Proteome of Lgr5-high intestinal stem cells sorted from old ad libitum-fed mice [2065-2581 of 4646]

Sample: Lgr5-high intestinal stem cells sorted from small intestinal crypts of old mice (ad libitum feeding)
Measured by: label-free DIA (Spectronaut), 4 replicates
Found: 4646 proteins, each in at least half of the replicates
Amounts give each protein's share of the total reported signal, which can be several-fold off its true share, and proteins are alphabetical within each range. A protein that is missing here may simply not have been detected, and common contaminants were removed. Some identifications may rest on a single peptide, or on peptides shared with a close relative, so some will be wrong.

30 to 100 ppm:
Aaas [P58742]; Abcb8 [Q9CXJ4]; Abcf2 [Q99LE6]; Acad10 [Q8K370]; Acadsb [Q9DBL1]; Acot8 [P58137]; Acp5 [Q05117]; Acsf3 [Q3URE1]; Acsm3 [Q3UNX5]; Adi1 [Q99JT9]; Adissp [Q9D1K7]; Ado [Q6PDY2].
Adpgk [Q8VDL4]; Agk [Q9ESW4]; Agmat [A2AS89]; Agpat1 [O35083]; Ahcyl1 [Q80SW1]; Aip [O08915]; Akap8 [Q9DBR0]; Akr1b7 [P21300]; Akt1s1 [Q9D1F4]; Aldh1a1 [P24549]; Aldh7a1 [Q9DBF1]; Alg2 [Q9DBE8].
Amdhd2 [Q8JZV7]; Amer1 [Q7TS75]; Ampd2 [Q9DBT5]; Ankfy1 [Q810B6]; Ano10 [Q8BH79]; Aoc1 [Q8JZQ5]; Ap1g2 [O88512]; Ap1s1 [P61967]; Ap2a2 [P17427]; Ap3d1 [O54774]; Ap3m1 [Q9JKC8]; Ap3s1 [Q9DCR2].
Aqr [Q8CFQ3]; Arfgap2 [Q99K28]; Arfgap3 [Q9D8S3]; Arfgef1 [G3X9K3]; Arid1a [A2BH40]; Arl2 [Q9D0J4]; Arpc5l [Q9D898]; Ash2l [Q91X20]; Asph [Q8BSY0]; Aspscr1 [Q8VBT9]; Atg3 [Q9CPX6]; Atg4b [Q8BGE6].
Atl2 [Q6PA06]; Atl3 [Q91YH5]; Atp1b3 [P97370]; Atp6v0c [P63082]; Atp6v0d1 [P51863]; Atp6v1e1 [P50518]; B4galt5 [Q9JMK0]; Babam1 [Q3UI43]; Bacc1 [Q9DCT6]; Bag1 [Q60739]; Bag6 [Q9Z1R2]; Baiap2l1 [Q9DBJ3].
Baiap2l2 [Q80Y61]; Bak1 [O08734]; Bckdha [P50136]; Blvrb [Q923D2]; Bola1 [Q9D8S9]; Bop1 [P97452]; Brix1 [Q9DCA5]; Brox [Q8K2Q7]; Bud31 [Q6PGH1]; Ca9 [Q8VHB5]; Calml4 [Q91WQ9]; Camk1d [Q8BW96].
Capn13 [Q3UW68]; Capns1 [O88456]; Cars1 [Q9ER72]; Cask [O70589]; Ccdc12 [Q8R344]; Ccdc124 [Q9D8X2]; Cd2bp2 [Q9CWK3]; Cd38 [P56528]; Cd63 [P41731]; Cdc23 [Q8BGZ4]; Cdc73 [Q8JZM7]; Cdipt [Q8VDP6].
Cdk11b [P24788]; Cdkn2aip [Q8BI72]; Cers2 [Q924Z4]; Ces1e [Q64176]; Chchd4 [Q8VEA4]; Cherp [Q8CGZ0]; Chga [P26339]; Chmp3 [Q9CQ10]; Chordc1 [Q9D1P4]; Cisd3 [B1AR13]; Ckap5 [A2AGT5]; Cnot9 [Q9JKY0].
Cog5 [Q8C0L8]; Comtd1 [Q8BIG7]; Cops6 [O88545]; Cops8 [Q8VBV7]; Coq7 [P97478]; Cox15 [Q8BJ03]; Cpped1 [Q8BFS6]; Cpsf7 [Q8BTV2]; Creb1 [Q01147]; Csnk1d [Q9DC28]; Csnk2a2 [O54833]; Cstf1 [Q99LC2].
Ctps1 [P70698]; Ctps2 [P70303]; Ctsc [P97821]; Ctsh [P49935]; Cwc15 [Q9JHS9]; Cyp4f14 [Q9EP75]; Cyrib [Q921M7]; Dars2 [Q8BIP0]; Dctn4 [Q8CBY8]; Dctpp1 [Q9QY93]; Ddx27 [Q921N6]; Ddx47 [Q9CWX9].
Ddx56 [Q9D0R4]; Dgat1 [Q9Z2A7]; Diablo [Q9JIQ3]; Diaph1 [O08808]; Dlg1 [Q811D0]; Dmbt1 [Q60997]; Dmd [P11531]; Dnajb11 [Q99KV1]; Dnajc10 [Q9DC23]; Dnttip2 [Q8R2M2]; Dolpp1 [Q9JMF7]; Dpp7 [Q9ET22].
Dpyd [Q8CHR6]; Dsc2 [P55292]; Dync1i2 [O88487]; Dynlt1 [P51807]; Ebna1bp2 [Q9D903]; Echdc1 [Q9D9V3]; Ecsit [Q9QZH6]; Eefsec [Q9JHW4]; Ehd1 [Q9WVK4]; Ehd4 [Q9EQP2]; Eif3m [Q99JX4]; Eif4e2 [Q8BMB3].
Elac2 [Q80Y81]; Eloa [Q8CB77]; Eloc [P83940]; Elp1 [Q7TT37]; Emc4 [Q9CZX9]; Emc7 [Q9EP72]; Emc8 [O70378]; Emd [O08579]; Eml2 [Q7TNG5]; Enoph1 [Q8BGB7]; Ensa [P60840]; Eps15l1 [Q60902].
Eps8l2 [Q99K30]; Eral1 [Q9CZU4]; Erbin [Q80TH2]; Ero1a [Q8R180]; Esrp1 [Q3US41]; Ethe1 [Q9DCM0]; Exosc2 [Q8VBV3]; Exosc5 [Q9CRA8]; Exosc7 [Q9D0M0]; Exosc9 [Q9JHI7]; Faah [O08914]; Fads2 [Q9Z0R9].
Fam107b [Q3TGF2]; Fam210a [Q8BGY7]; Fam234a [Q8C0Z1]; Fam50a [Q9WV03]; Fam91a1 [Q3UVG3]; Far2 [Q7TNT2]; Fastkd2 [Q922E6]; Fdx1 [P46656]; Fnta [Q61239]; Ftsj3 [Q9DBE9]; Fxr1 [Q61584]; Gapvd1 [Q6PAR5].
Gclc [P97494]; Gcsh [Q91WK5]; Gdi1 [P50396]; Get4 [Q9D1H7]; Gid8 [Q9D7M1]; Gigyf2 [Q6Y7W8]; Gip [P48756]; Gnb1 [P62874]; Gnpnat1 [Q9JK38]; Golga2 [Q921M4]; Gorasp2 [Q99JX3]; Grsf1 [Q8C5Q4].
Gtf2f2 [Q8R0A0]; Gtpbp8 [Q9CY28]; Gusb [P12265]; H2-K1 [P01901]; Hars2 [Q99KK9]; Hat1 [Q8BY71]; Hdac2 [P70288]; Hddc2 [Q3SXD3]; Hdhd2 [Q3UGR5]; Hdhd5 [Q91WM2]; Hells [Q60848]; Hgs [Q99LI8].
Hibch [Q8QZS1]; Hip1r [Q9JKY5]; Hirip3 [Q8BLH7]; Hmbs [P22907]; Hmgn2 [P09602]; Hmox2 [O70252]; Hpf1 [Q8CFE2]; Hsbp1 [Q9CQZ1]; Hspbp1 [Q99P31]; Hypk [Q9CR41]; Ifi27l2b [Q8VC49]; Ifi30 [Q9ESY9].
Ifitm3 [Q9CQW9]; Igbp1 [Q61249]; Ilk [O55222]; Ints11 [Q9CWS4]; Ints5 [Q8CHT3]; Ints6 [Q6PCM2]; Irf2bp1 [Q8R3Y8]; Irf3 [P70671]; Irf6 [P97431]; Itga3 [Q62470]; Itsn1 [Q9Z0R4]; Iws1 [Q8C1D8].
Kcnq1 [P97414]; Kdsr [Q6GV12]; Khk [P97328]; Kif1b [Q60575]; Kif2a [P28740]; Klc4 [Q9DBS5]; Klf3 [Q60980]; Klf5 [Q9Z0Z7]; Kpna6 [O35345]; Kras [P32883]; Krr1 [Q8BGA5]; L2hgdh [Q91YP0].
Lamtor3 [O88653]; Lancl1 [O89112]; Lars2 [Q8VDC0]; Ldah [Q8BVA5]; Lgals3bp [Q07797]; Lhpp [Q9D7I5]; Limk2 [O54785]; Lsm12 [Q9D0R8]; Lsm7 [Q9CQQ8]; Lxn [P70202]; Man2b1 [O09159]; Marcksl1 [P28667].
Mavs [Q8VCF0]; Mbd2 [Q9Z2E1]; Mbnl2 [Q8C181]; Mcat [Q8R3F5]; Mcfd2 [Q8K5B2]; Mcmbp [Q8R3C0]; Memo1 [Q91VH6]; Mfap1 [Q9CQU1]; Mff [Q6PCP5]; Micu2 [Q8CD10]; Mix23 [Q8R3Q6]; Mrpl17 [Q9D8P4].
Mrpl3 [Q99N95]; Mrpl43 [Q99N89]; Mrpl48 [Q8JZS9]; Mrpl50 [Q8VDT9]; Mrps14 [Q9CR88]; Mrps18b [Q99N84]; Mrps24 [Q9CQV5]; Mrps28 [Q9CY16]; Mrps7 [Q80X85]; Mrtfb [P59759]; Msi2 [Q920Q6]; Myef2 [Q8C854].
Myo1c [Q9WTI7]; Naa10 [Q9QY36]; Naa40 [Q8VE10]; Naaladl1 [Q7M758]; Nacc1 [Q7TSZ8]; Nae1 [Q8VBW6]; Nags [Q8R4H7]; Nampt [Q99KQ4]; Ncbp2 [Q9CQ49]; Nck2 [O55033]; Nckap1 [P28660]; Ncln [Q8VCM8].
Ncoa5 [Q91W39]; Ndufa3 [Q9CQ91]; Ndufaf2 [Q59J78]; Ndufaf4 [Q9D1H6]; Necap2 [Q9D1J1]; Nelfb [Q8C4Y3]; Nelfe [P19426]; Neurl4 [Q5NCX5]; Nfs1 [Q9Z1J3]; Nit1 [Q8VDK1]; Nln [Q91YP2]; Nlrp6 [Q91WS2].
Nme3 [Q9WV85]; Nop16 [Q9CPT5]; Npepl1 [Q6NSR8]; Nr3c1 [P06537]; Nucb2 [P81117]; Nudcd2 [Q9CQ48]; Nudt14 [Q9D142]; Nudt16l1 [Q8VHN8]; Numb [Q9QZS3]; Nup107 [Q8BH74]; Nup133 [Q8R0G9]; Nup160 [Q9Z0W3].
Nup214 [Q80U93]; Nup54 [Q8BTS4]; Nup58 [Q8R332]; Nup62 [Q63850]; Nup88 [Q8CEC0]; Ocln [Q61146]; Ormdl2 [Q9CQZ0]; Osbp [Q3B7Z2]; Osgep [Q8BWU5]; Ostf1 [Q62422]; Pabir2/Pabir1 [Q6NZE7]; Paip1 [Q8VE62].
Pak1ip1 [Q9DCE5]; Parn [Q8VDG3]; Pars2 [Q8CFI5]; Pbdc1 [Q9D0B6]; Pcbd2 [Q9CZL5]; Pctp [P53808]; Pcyt2 [Q922E4]; Pdhx [Q8BKZ9]; Pdk1 [Q8BFP9]; Pdk3 [Q922H2]; Pdzd11 [Q9CZG9]; Pelp1 [Q9DBD5].
Pes1 [Q9EQ61]; Pfdn1 [Q9CWM4]; Pfkp [Q9WUA3]; Phactr4 [Q501J7]; Phf5a [P83870]; Pigt [Q8BXQ2]; Pitpnb [P53811]; Pkp1 [P97350]; Pkp3 [Q9QY23]; Pla2g4a [P47713]; Plaa [P27612]; Plbd2 [Q3TCN2].
Plxnb2 [B2RXS4]; Pnpo [Q91XF0]; Pola1 [P33609]; Pold3 [Q9EQ28]; Polr1c [P52432]; Polr2c [P97760]; Ppie [Q9QZH3]; Ppif [Q99KR7]; Ppm1a [P49443]; Ppme1 [Q8BVQ5]; Ppp1r12a [Q9DBR7]; Ppp1r14b [Q62084].
Ppp1r8 [Q8R3G1]; Ppp4r2 [Q0VGB7]; Praf2 [Q9JIG8]; Prkaa1 [Q5EG47]; Prkra [Q9WTX2]; Prpf38a [Q4FK66]; Prpf38b [Q80SY5]; Prrc1 [Q3UPH1]; Psat1 [Q99K85]; Psmf1 [Q8BHL8]; Psmg3 [Q9CZH3]; Psph [Q99LS3].
Ptpn2 [Q06180]; Pum1 [Q80U78]; Pum3 [Q8BKS9]; Pym1 [Q8CHP5]; Rabac1 [Q9Z0S9]; Rap1b [Q99JI6]; Rars2 [Q3U186]; Rbm10 [Q99KG3]; Rbm12 [Q8R4X3]; Rbm17 [Q8JZX4]; Rbm26 [Q6NZN0]; Rbx1 [P62878].
Rcor1 [Q8CFE3]; Rdh12 [Q8BYK4]; Rdh13 [Q8CEE7]; Rdh14 [Q9ERI6]; Rgs12 [Q8CGE9]; Rhot1 [Q8BG51]; Ripk3 [Q9QZL0]; Rmdn3 [Q3UJU9]; Rnaseh2a [Q9CWY8]; Rnaseh2b [Q80ZV0]; Rock2 [P70336]; Rpf2 [Q9JJ80].
Rpl22l1 [Q9D7S7]; Rpp30 [O88796]; Rrp12 [Q6P5B0]; Rrp9 [Q91WM3]; RtcA [Q9D7H3]; Rusf1 [Q91W34]; S100g [P97816]; Sap30bp [Q02614]; Sars2 [Q9JJL8]; Sart1 [Q9Z315]; Scarb2 [O35114]; Scly [Q9JLI6].
Sco1 [Q5SUC9]; Scpep1 [Q920A5]; Scrib [Q80U72]; Sdsl [Q8R238]; Sec11c [Q9D8V7]; Sec23ip [Q6NZC7]; Septin2 [P42208]; Serhl [Q9EPB5]; Setd3 [Q91WC0]; Sf3b5 [Q923D4]; Sh3gl1 [Q62419]; Shoc2 [O88520].
Shroom3 [Q9QXN0]; Sin3a [Q60520]; Sirt4 [Q8R216]; Skap2 [Q3UND0]; Skt [A2AQ25]; Slc25a12 [Q8BH59]; Slc25a24 [Q8BMD8]; Slc25a35 [Q5SWT3]; Slc2a3 [P32037]; Slc39a7 [Q31125]; Slc4a4 [O88343]; Slc67a1 [Q78KK3].
Slc7a5 [Q9Z127]; Slirp [Q9D8T7]; Smarcc2 [Q6PDG5]; Smarce1 [O54941]; Smpd2 [O70572]; Smpd4 [Q6ZPR5]; Snap23 [O09044]; Snf8 [Q9CZ28]; Snx4 [Q91YJ2]; Sox9 [Q04887]; Sptlc1 [O35704]; St14 [P56677].
Stat6 [P52633]; Steap3 [Q8CI59]; Stk38 [Q91VJ4]; Strbp [Q91WM1]; Stxbp3 [Q60770]; Sult1c2 [Q9D939]; Supt5h [O55201]; Supv3l1 [Q80YD1]; Swap70 [Q6A028]; Sympk [Q80X82]; Synj2bp [Q9D6K5]; Tapbp [Q9R233].
Tapbpl [Q8VD31]; Tax1bp3 [Q9DBG9]; Tbl3 [Q8C4J7]; Tcaf2 [Q921K8]; Tes [P47226]; Thoc6 [Q5U4D9]; Timm17b [Q9Z0V7]; Timm23 [Q9WTQ8]; Tjp1 [P39447]; Tk1 [P04184]; Tle3 [Q08122]; Tmem19 [Q91W52].
Tmem205 [Q91XE8]; Tmem214 [Q8BM55]; Tmem258 [P61166]; Tmem70 [Q921N7]; Tmprss4 [Q8VCA5]; Tpk1 [Q9R0M5]; Tpm1 [P58771]; Trim25 [Q61510]; Trmt2a [Q8BNV1]; Trps1 [Q925H1]; Tsen34 [Q8BMZ5]; Tsr2 [Q8C8T8].
Ttll12 [Q3UDE2]; Tubg1 [P83887]; Txn2 [P97493]; Txndc9 [Q9CQ79]; Txnrd2 [Q9JLT4]; Tyms [P07607]; Uba6 [Q8C7R4]; Ube2c [Q9D1C1]; Ube2z [Q3UE37]; Ubr4 [A2AN08]; Ubxn1 [Q922Y1]; Ufl1 [Q8CCJ3].
Uqcc3 [Q8K2T4]; Usp15 [Q8R5H1]; Usp4 [P35123]; Vamp2 [P63044]; Vars2 [Q3U2A8]; Vasp [P70460]; Vdr [P48281]; Vkorc1l1 [Q6TEK5]; Vps26b [Q8C0E2]; Wasf2 [Q8BH43]; Wdr12 [Q9JJA4]; Wdr18 [Q4VBE8].
Wdr3 [Q8BHB4]; Wdr5 [P61965]; Xdh [Q00519]; Xpo5 [Q924C1]; Xpo7 [Q9EPK7]; Yme1l1 [O88967]; Ythdf2 [Q91YT7]; Zc3h15 [Q3TIV5]; Zc3hav1 [Q3UPF5]; Zcchc8 [Q9CYA6]; Zdhhc13 [Q9CWU2]; Zmpste24 [Q80W54].
Znf326 [O88291].